# Irk2 Inwardly rectifying potassium channel 2, isoform D, Drosophila melanogaster

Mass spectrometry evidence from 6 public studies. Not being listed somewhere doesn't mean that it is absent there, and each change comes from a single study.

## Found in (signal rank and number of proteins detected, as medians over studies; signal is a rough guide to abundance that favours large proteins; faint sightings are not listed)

• prepupa [no. 2600 of 6900 (1 study)]
• head [no. 2400 of 5300 (3 studies, 1400 to 2500)]
• larva [no. 2900 of 5100 (2 studies, 2500 to 3300)]

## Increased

• P. entomophila infection (16 h) vs uninfected — dissected guts of adult male Drosophila melanogaster — 1.6x (n=5)